## TG 22:5_40:5

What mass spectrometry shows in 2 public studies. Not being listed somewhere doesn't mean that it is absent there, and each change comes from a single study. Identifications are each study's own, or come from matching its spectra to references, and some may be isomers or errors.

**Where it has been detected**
  liver (Mus musculus) — 1 study
  liver tumor (Mus musculus) — 1 study

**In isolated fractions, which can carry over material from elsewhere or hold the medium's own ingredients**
  SH-SY5Y cells, endolysosomes (Homo sapiens) — 1 study

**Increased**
  liver of adult male C57BL/6N mice | high fat diet vs control diet, both PBS injected | 14x (n=4)
  hepatocellular carcinoma tumor tissue of adult male C57BL/6N mice vs liver of adult male C57BL/6N mice | tumor vs adjacent liver, high fat diet with diethylnitrosamine | 7.7x (n=4)